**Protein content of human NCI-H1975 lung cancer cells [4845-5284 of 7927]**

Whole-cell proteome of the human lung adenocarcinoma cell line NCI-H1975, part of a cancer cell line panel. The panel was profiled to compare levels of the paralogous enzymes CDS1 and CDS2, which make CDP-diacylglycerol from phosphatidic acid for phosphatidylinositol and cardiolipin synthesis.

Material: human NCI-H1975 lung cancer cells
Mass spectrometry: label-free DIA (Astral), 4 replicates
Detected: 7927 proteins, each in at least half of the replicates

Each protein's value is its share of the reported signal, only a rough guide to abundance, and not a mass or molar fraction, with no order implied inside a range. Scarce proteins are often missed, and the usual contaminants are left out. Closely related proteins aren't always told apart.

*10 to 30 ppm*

ABLIM3
ACBD6
ACTBL2
ADAM15
AGAP3
ALKBH8
APEX2
ARL6
ARRB2
AS3MT
ATG101
ATRAID
BCAM
BCKDHB
BDH2
BLOC1S4
BPGM
BPTF
BRAF
C2CD5
C6orf47
CD40
CDC26
CDC42BPA
CDK5RAP1
CEP78
CEP97
CERS5
CERS6
CHD2
CHDH
CHML
COQ8A
CORO2A
CPA4
CTHRC1
CUEDC2
CWF19L2
CYP20A1
DDX31
DDX59
DERL2
DGKZ
DIABLO
DNAJC16
DOCK1
DPH2
EDEM3
EIF4EBP1
EPB41
EPS8L2
ERAP2
ERCC3
EVI5L
EXT2
FADS3
FAM120B
FAM3A
FARP2
FBLIM1
FBXL18
FBXO3
FBXW9
FKRP
FMC1
FOXP1
FUNDC1
GALNS
GHDC
GLRX
GPALPP1
GPSM1
HEATR5A
HECTD3
HERC5
HINT3
HKDC1
HOOK2
HPS5
HPS6
HUS1
IBA57
INTS10
INTS14
INTS7
INTS9
KATNA1
KBTBD4
KLHL11
KMT2D
LGALS8
LIG4
LPIN1
LRRC8A
MCAT
MET
MFSD1
MINDY3
MORC3
MRPL43
MRTFB
MTERF4
MTMR3
MTUS1
NAA20
NAA38
NAGA
NAT14
NCOR2
NDE1
NDUFB8
NHEJ1
NKX2-1/NKX2-4
NR2C2
NSMCE3
NUDT15
NUDT16L1
NVL
OSTM1
OXSM
P3H3
PDE4DIP
PDPK1/PDPK2P
PFDN1
PGGT1B
PHKA1
PHLDA2
PINX1
PJA2
PLBD2
PLEKHA2
PLSCR1
POLR3D
PPIP5K2
PRRC2B
PRSS23
PTAR1
PTER
PTPN6
PUS3
RAD9A
RHOB
RHOBTB3
RIOK3
RPTOR
RRP36
RTN4IP1
RUFY2
SCML2
SCRN2
SCRN3
SELENOH
SETD2
SIRT6
SLC25A19
SMAD3
SMC5
SMDT1
SQLE
SRF
STX17
SUDS3
SVIP
TAF4
TBC1D22A
TBC1D24
TBCEL
TCF20
TFCP2
TMEM160
TMEM165
TMEM9
TMT1A
TRAPPC12
TRIM27
TRIM3
TRIM65
TRMU
TSC22D4
TSPYL1
TTI2
UIMC1
USP4
USP48
VPS28
VPS36
VPS37A
WASHC1/WASH2P/WASH3P
WDR91
WIPF2
XPC
YIPF3
ZDHHC5
ZFYVE1
ZFYVE19
ZMYM4

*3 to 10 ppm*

AASS
ABCC4
ABCD1
ABHD5
ACTA1/ACTG2/ACTA2
ADAM17
ADCY7
AFG2B
AFTPH
AGFG2
AHCYL2
AJUBA
AKR1B10
AKT2
AKT3
AMZ2
ANTXR2
APH1A
APP
APTX
ARHGAP39
ARHGAP45
ASPM
B3GLCT
B4GALT7
B4GAT1
BAG4
BAP1
BCL9L
BECN1
BICD1
BMP2K
BORCS6
BRAP
BRCA1
BUB1B
CA9
CASP7
CBX8
CDK13
CEP85
CERS4
CHMP4C
CIC
CIZ1
CLASRP
CLDND1
CMC2
COQ5
COX19
CRTC2
CTTNBP2NL
CTU2
CWC25
DEPDC7
DHX32
DTWD2
DTX2
DUS1L
DYM
DYRK1A
DYSF
EDIL3
EEF1AKMT2
EEF1AKMT4/EEF1AKMT4-ECE2
EFEMP1
EHBP1L1
ELL
EPB41L1
F3
F8A1
FAM20B
FAM83G
FASTKD1
FLCN
FYCO1
GARS1
GGA3
GMNN
GNA15
GOLM2
GPAT4
HAUS8
HEATR5B
HELLS
HELZ2
HERC2
HLA-E
HMG20B
IFT22
IFT74
IL1RAP
INPP5F
INTS1
INTS6
IP6K1
IQSEC1
IRS2
ISCA2
ISG20L2
ITPR2
KCNAB2
KCTD5
KDM5C
KHNYN
LDLRAP1
LEPROTL1
LIX1L
LRATD2
LRRC42
LYSMD2
MAOA
MAP3K20
MAPKAP1
MARK3
MB
MBOAT2
MCRIP2
MED19
MGA
MIB1
MINK1
MISP
MON1B
MSI2
MT-CO1
MT-ND1
MTFR1
MTHFSD
MTMR6
MUL1
NAB2
NADSYN1
NECTIN1
NEDD1
NFATC2IP
NFIB
NISCH
NPTXR
NR2C1
NSD2
NSL1
NSUN6
NUP210
OSBPL1A
PABIR2
PARG
PCED1B
PHKA2
PIGX
PIKFYVE
PKMYT1
POLE2
POLR3G
POMK
POP7
PPP3CB
PRKAG2
PRSS21
PRXL2A
PRXL2B
PTP4A1
PTPN3
PTS
RAD51C
RAPGEF6
RCN3
RDH10
RFX5
RHOT1
RNASEH2C
ROGDI
ROR1
RP9
RPUSD3
RRM2B
RSPRY1
RSRC1
SBNO2
SELENOF
SEPHS2
SETX
SH3PXD2B
SIN3B
SIRT2
SIRT3
SLC12A9
SLC22A4
SLC25A40
SLC25A44
SLC39A1
SLC43A3
SLC4A2
SLMAP
SMG5
SMYD4
SPATS2
SRGAP1
ST7
STX2
STX6
SUMF1
SYNE2
TAOK1
TBPL1
TCAF2
TDP1
TEX30
TICRR
TIMM10
TIMP1
TMUB1
TNC
TNFAIP2
TOP3B
TP53BP2
TRMT11
TTC12
TTC19
TUBGCP6
TULP3
TUT1
UAP1L1
UBR2
UGGT2
UHRF2
ULBP2/RAET1L/RAET1G
URM1
USP1
USP3
UTP23
VMA21
VMP1
VWA8
WDFY3
WDR20
WDR45
WDR59
WDR73
WWP2
WWTR1
ZFC3H1
ZHX3
ZMYND11